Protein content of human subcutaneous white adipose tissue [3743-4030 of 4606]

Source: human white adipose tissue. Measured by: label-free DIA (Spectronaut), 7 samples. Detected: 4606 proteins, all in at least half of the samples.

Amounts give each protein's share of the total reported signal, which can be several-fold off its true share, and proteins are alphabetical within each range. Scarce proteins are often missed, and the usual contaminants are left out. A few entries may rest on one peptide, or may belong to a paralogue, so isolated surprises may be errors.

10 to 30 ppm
gene,name
AARSD1,Alanyl-tRNA editing protein Aarsd1
ABAT,"4-aminobutyrate aminotransferase, mitochondrial"
ABCD3,ATP-binding cassette sub-family D member 3
ADAM15,Disintegrin and metalloproteinase domain-containing protein 15
ADSS2,Adenylosuccinate synthetase isozyme 2
AGO1,Protein argonaute-1
AP3M2,AP-3 complex subunit mu-2
AQR,RNA helicase aquarius
ARAF,Serine/threonine-protein kinase A-Raf
ARFGEF1,Brefeldin A-inhibited guanine nucleotide-exchange protein 1
ATE1,"Isoform of O95260, Arginyl-tRNA--protein transferase 1"
ATG3,Ubiquitin-like-conjugating enzyme ATG3
ATXN10,Ataxin-10
ATXN2L,Ataxin-2-like protein
BAG1,BAG family molecular chaperone regulator 1
BASP1,Brain acid soluble protein 1
BCR,Breakpoint cluster region protein
BOK,Bcl-2-related ovarian killer protein
BOLA1,BolA-like protein 1
BORCS8,BLOC-1-related complex subunit 8
BPI,Bactericidal permeability-increasing protein
BZW2,eIF5-mimic protein 1
C18orf32,UPF0729 protein C18orf32
CASP7,Caspase-7
CASP8,Caspase-8
CCDC127,Coiled-coil domain-containing protein 127
CCDC88A,Girdin
CCDC9,Coiled-coil domain-containing protein 9
CCDC92,Coiled-coil domain-containing protein 92
CD209,CD209 antigen
CEP170,Centrosomal protein of 170 kDa
CFAP20,Cilia- and flagella-associated protein 20
CLCN7,H(+)/Cl(-) exchange transporter 7
COG6,Conserved oligomeric Golgi complex subunit 6
COPRS,Coordinator of PRMT5 and differentiation stimulator
COQ3,"Ubiquinone biosynthesis O-methyltransferase, mitochondrial"
CPOX,"Oxygen-dependent coproporphyrinogen-III oxidase, mitochondrial"
CRYZL1,Quinone oxidoreductase-like protein 1
CSTF1,Cleavage stimulation factor subunit 1
CTSA,Lysosomal protective protein
CTSL,Procathepsin L
CTTNBP2NL,CTTNBP2 N-terminal-like protein
CYB5R2,NADH-cytochrome b5 reductase 2
CYP27A1,"Sterol 26-hydroxylase, mitochondrial"
DCLK1,Serine/threonine-protein kinase DCLK1
DCPS,m7GpppX diphosphatase
DIP2B,Disco-interacting protein 2 homolog B
DIP2C,Disco-interacting protein 2 homolog C
DPY19L1,"Isoform of Q2PZI1, Probable C-mannosyltransferase DPY19L1"
DYNLL2,"Dynein light chain 2, cytoplasmic"
ECM2,Extracellular matrix protein 2
EIF2B4,Translation initiation factor eIF2B subunit delta
EIF2D,Eukaryotic translation initiation factor 2D
ELP1,Elongator complex protein 1
EPS15L1,Epidermal growth factor receptor substrate 15-like 1
EWSR1,RNA-binding protein EWS
EXOC5,Exocyst complex component 5
FAM234A,Protein FAM234A
FAM3C,Protein FAM3C
FBN2,Fibrillin-2
FBXL20,F-box/LRR-repeat protein 20
FBXO22,F-box only protein 22
FCHO2,F-BAR domain only protein 2
FER,Tyrosine-protein kinase Fer
FHL3,Four and a half LIM domains protein 3
GADD45GIP1,Large ribosomal subunit protein mL64
GGA2,ADP-ribosylation factor-binding protein GGA2
GLTP,Glycolipid transfer protein
GNL1,Guanine nucleotide-binding protein-like 1
GOLGA2,Golgin subfamily A member 2
GOLT1B,Vesicle transport protein GOT1B
GORASP1,Golgi reassembly-stacking protein 1
GPHN,Gephyrin
GRAMD4,GRAM domain-containing protein 4
GSDMD,Gasdermin-D
HAAO,"3-hydroxyanthranilate 3,4-dioxygenase"
HABP4,Intracellular hyaluronan-binding protein 4
HEATR5A,HEAT repeat-containing protein 5A
HGH1,Protein HGH1 homolog
HIP1R,Huntingtin-interacting protein 1-related protein
HMGN1,Non-histone chromosomal protein HMG-14
HOOK2,Protein Hook homolog 2
HSPA13,Heat shock 70 kDa protein 13
HSPBP1,Hsp70-binding protein 1
IFI16,Gamma-interferon-inducible protein 16
IFI35,Interferon-induced 35 kDa protein
IGFALS,Insulin-like growth factor-binding protein complex acid labile subunit
IPO8,Importin-8
KANK1,KN motif and ankyrin repeat domain-containing protein 1
KHNYN,Protein KHNYN
L2HGDH,"L-2-hydroxyglutarate dehydrogenase, mitochondrial"
LMF1,Lipase maturation factor 1
LMF2,Lipase maturation factor 2
LRRFIP1,Leucine-rich repeat flightless-interacting protein 1
LSM4,U6 snRNA-associated Sm-like protein LSm4
LUC7L2,Putative RNA-binding protein Luc7-like 2
LYRM4,LYR motif-containing protein 4
LZTFL1,Leucine zipper transcription factor-like protein 1
MAP1A,"Isoform of P78559, Microtubule-associated protein 1A"
MAPK9,Mitogen-activated protein kinase 9
MEAK7,MTOR-associated protein MEAK7
MIOS,GATOR2 complex protein MIOS
MIX23,Protein MIX23
MON2,Protein MON2 homolog
MOSPD2,Motile sperm domain-containing protein 2
MPZL1,Myelin protein zero-like protein 1
MRPL22,Large ribosomal subunit protein uL22m
MRPL3,Large ribosomal subunit protein uL3m
MRPL55,Large ribosomal subunit protein mL55
MRRF,"Ribosome-recycling factor, mitochondrial"
MTFR1L,Mitochondrial fission regulator 1-like
MTMR12,Myotubularin-related protein 12
MTR,Methionine synthase
MYBBP1A,Myb-binding protein 1A
MYCBP,c-Myc-binding protein
MYO1F,Unconventional myosin-If
NAT8L,N-acetylaspartate synthetase
NCOA5,Nuclear receptor coactivator 5
NFKB2,Nuclear factor NF-kappa-B p100 subunit
NHLRC3,NHL repeat-containing protein 3
NISCH,Nischarin
NMNAT1,Nicotinamide/nicotinic acid mononucleotide adenylyltransferase 1
NOTCH3,Neurogenic locus notch homolog protein 3
NT5C3A,Cytosolic 5'-nucleotidase 3A
NUBP2,Cytosolic Fe-S cluster assembly factor NUBP2
NUDT19,Acyl-coenzyme A diphosphatase NUDT19
NUDT9,"ADP-ribose pyrophosphatase, mitochondrial"
NUP214,Nuclear pore complex protein Nup214
OAS2,2'-5'-oligoadenylate synthase 2
OGFR,Opioid growth factor receptor
OSGEP,tRNA N6-adenosine threonylcarbamoyltransferase
PACS1,Phosphofurin acidic cluster sorting protein 1
PARP9,Protein mono-ADP-ribosyltransferase PARP9
PDS5A,Sister chromatid cohesion protein PDS5 homolog A
PEX3,Peroxisomal biogenesis factor 3
PI4K2A,Phosphatidylinositol 4-kinase type 2-alpha
PIK3C3,Phosphatidylinositol 3-kinase catalytic subunit type 3
PIK3R4,Phosphoinositide 3-kinase regulatory subunit 4
PLEKHG5,Pleckstrin homology domain-containing family G member 5
PLXNA2,Plexin-A2
PNPLA6,Patatin-like phospholipase domain-containing protein 6
PPIF,"Peptidyl-prolyl cis-trans isomerase F, mitochondrial"
PPP6R3,Serine/threonine-protein phosphatase 6 regulatory subunit 3
PRICKLE2,Prickle-like protein 2
PRKAB1,5'-AMP-activated protein kinase subunit beta-1
PROCR,Endothelial protein C receptor
PRPF4,U4/U6 small nuclear ribonucleoprotein Prp4
PRPF40A,Pre-mRNA-processing factor 40 homolog A
PSMG3,Proteasome assembly chaperone 3
PSTPIP1,Proline-serine-threonine phosphatase-interacting protein 1
RAB11FIP5,"Isoform of Q9BXF6, Rab11 family-interacting protein 5"
RAB22A,Ras-related protein Rab-22A
RAB3GAP1,Rab3 GTPase-activating protein catalytic subunit
RABGGTB,Geranylgeranyl transferase type-2 subunit beta
RAC1,Ras-related C3 botulinum toxin substrate 1
RBBP9,Serine hydrolase RBBP9
RBM39,RNA-binding protein 39
RCC1L,RCC1-like G exchanging factor-like protein
RCC2,Protein RCC2
RHBDD1,Rhomboid-related protein 4
RNF14,E3 ubiquitin-protein ligase RNF14
RNF170,E3 ubiquitin-protein ligase RNF170
RPA2,Replication protein A 32 kDa subunit
RPL29,Large ribosomal subunit protein eL29
RPS29,Small ribosomal subunit protein uS14
SASH1,SAM and SH3 domain-containing protein 1
SCRN3,Secernin-3
SDC2,Syndecan-2
SEC24B,Protein transport protein Sec24B
SELENOO,"Protein adenylyltransferase SelO, mitochondrial"
SEPHS1,"Selenide, water dikinase 1"
SEPHS2,"Selenide, water dikinase 2"
SLAIN2,SLAIN motif-containing protein 2
SLC25A35,Solute carrier family 25 member 35
SLC25A51,Mitochondrial nicotinamide adenine dinucleotide transporter SLC25A51
SLC39A10,Zinc transporter ZIP10
SLC43A2,Large neutral amino acids transporter small subunit 4
SLIT3,Slit homolog 3 protein
SMARCA5,SWI/SNF-related matrix-associated actin-dependent regulator of chromatin subfamily A member 5
SMPD4,Sphingomyelin phosphodiesterase 4
SMS,Spermine synthase
SNAPIN,SNARE-associated protein Snapin
SOS1,Son of sevenless homolog 1
SRA1,Steroid receptor RNA activator 1
SSC5D,Soluble scavenger receptor cysteine-rich domain-containing protein SSC5D
STK25,Serine/threonine-protein kinase 25
STRIP1,Striatin-interacting protein 1
SUPT6H,Transcription elongation factor SPT6
TAPBP,Tapasin
TAPT1,Transmembrane anterior posterior transformation protein 1 homolog
TBCEL,Tubulin-specific chaperone cofactor E-like protein
TCF25,Ribosome quality control complex subunit TCF25
TCIRG1,V-type proton ATPase 116 kDa subunit a 3
THRAP3,Thyroid hormone receptor-associated protein 3
TMEM214,Transmembrane protein 214
TOMM5,Mitochondrial import receptor subunit TOM5 homolog
TOP1,DNA topoisomerase 1
TOR1B,Torsin-1B
TP53BP1,TP53-binding protein 1
TRA2A,Transformer-2 protein homolog alpha
TRAPPC2L,Trafficking protein particle complex subunit 2-like protein
TRIM4,E3 ubiquitin-protein ligase TRIM4
TRIP11,Thyroid receptor-interacting protein 11
TTC7B,Tetratricopeptide repeat protein 7B
TXLNG,Gamma-taxilin
TXNDC9,Thioredoxin domain-containing protein 9
TXNIP,Thioredoxin-interacting protein
U2SURP,U2 snRNP-associated SURP motif-containing protein
UNG,Uracil-DNA glycosylase
UVRAG,UV radiation resistance-associated gene protein
VPS39,Vam6/Vps39-like protein
VPS52,Vacuolar protein sorting-associated protein 52 homolog
WDR81,WD repeat-containing protein 81
WDR82,WD repeat-containing protein 82
WIPI1,WD repeat domain phosphoinositide-interacting protein 1
XRCC1,DNA repair protein XRCC1
YIF1B,Protein YIF1B
ZC3H7B,Zinc finger CCCH domain-containing protein 7B
ZC3HAV1,Zinc finger CCCH-type antiviral protein 1
ZFYVE16,Zinc finger FYVE domain-containing protein 16
ZFYVE19,Abscission/NoCut checkpoint regulator
ZMPSTE24,CAAX prenyl protease 1 homolog

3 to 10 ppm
gene,protein name
ACSS1,"Acetyl-coenzyme A synthetase 2-like, mitochondrial"
ADPRH,ADP-ribosylhydrolase ARH1
AKAP9,A-kinase anchor protein 9
ARAP1,"Arf-GAP with Rho-GAP domain, ANK repeat and PH domain-containing protein 1"
ARFIP1,Arfaptin-1
ARHGEF12,Rho guanine nucleotide exchange factor 12
BLOC1S5,Biogenesis of lysosome-related organelles complex 1 subunit 5
CAPN5,Calpain-5
CD200,OX-2 membrane glycoprotein
CD40,Tumor necrosis factor receptor superfamily member 5
CFHR1,Complement factor H-related protein 1
CNOT10,CCR4-NOT transcription complex subunit 10
CUL4B,Cullin-4B
DICER1,Endoribonuclease Dicer
EBNA1BP2,Probable rRNA-processing protein EBP2
EEFSEC,Selenocysteine-specific elongation factor
ELAPOR2,Endosome/lysosome-associated apoptosis and autophagy regulator family member 2
ELP3,Elongator complex protein 3
EPN1,Epsin-1
FTO,Alpha-ketoglutarate-dependent dioxygenase FTO
GRSF1,G-rich sequence factor 1
HCAR2,Hydroxycarboxylic acid receptor 2
HPSE,Heparanase
IFIT3,Interferon-induced protein with tetratricopeptide repeats 3
IGF1R,Insulin-like growth factor 1 receptor
IGFBP7,Insulin-like growth factor-binding protein 7
IGHV1-69D/IGHV1-3/IGHV1-69/…,Immunoglobulin heavy variable 1-69D
IL6ST,Interleukin-6 receptor subunit beta
ITPR2,"Inositol 1,4,5-trisphosphate-gated calcium channel ITPR2"
KLHL22,Kelch-like protein 22
LRCH1,Leucine-rich repeat and calponin homology domain-containing protein 1
LRSAM1,E3 ubiquitin-protein ligase LRSAM1
MAN2B1,Lysosomal alpha-mannosidase
MIER1,Mesoderm induction early response protein 1
MOCS2,Molybdopterin synthase catalytic subunit
MPP7,MAGUK p55 subfamily member 7
MRPL39,Large ribosomal subunit protein mL39
MSTO1,Protein misato homolog 1
MYO9B,Unconventional myosin-IXb
NME4,"Nucleoside diphosphate kinase, mitochondrial"
NRBP1,Nuclear receptor-binding protein
OPTN,Optineurin
OSBPL9,Oxysterol-binding protein-related protein 9
PAAF1,Proteasomal ATPase-associated factor 1
PDCL3,Phosducin-like protein 3
PID1,"PTB-containing, cubilin and LRP1-interacting protein"
PKN1,Serine/threonine-protein kinase N1
POLR2C,DNA-directed RNA polymerase II subunit RPB3
PRG4,Proteoglycan 4
PTPRC,Receptor-type tyrosine-protein phosphatase C
PUS1,Pseudouridylate synthase 1 homolog
RAB24,Ras-related protein Rab-24
RECK,Reversion-inducing cysteine-rich protein with Kazal motifs
RPS26/RPS26P11,Small ribosomal subunit protein eS26
RPTOR,Regulatory-associated protein of mTOR
RTCA,RNA 3'-terminal phosphate cyclase
SPPL2A,Signal peptide peptidase-like 2A
SYK,Tyrosine-protein kinase SYK
TBK1,Serine/threonine-protein kinase TBK1
TLR3,Toll-like receptor 3
TTC9C,Tetratricopeptide repeat protein 9C
UBL5,Ubiquitin-like protein 5
UBXN4,UBX domain-containing protein 4
VPS26C,Vacuolar protein sorting-associated protein 26C
VPS33B,Vacuolar protein sorting-associated protein 33B
ZC3H4,Zinc finger CCCH domain-containing protein 4